# APZ42_019484, Retinol dehydrogenase 8, Daphnia magna

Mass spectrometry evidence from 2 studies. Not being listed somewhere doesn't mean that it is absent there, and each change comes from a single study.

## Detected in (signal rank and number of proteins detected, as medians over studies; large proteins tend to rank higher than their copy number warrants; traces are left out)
  whole body | #490 of 4400 (1 study)
  whole organism | #790 of 2300 (1 study)
  gut | #1400 of 5000 (1 study)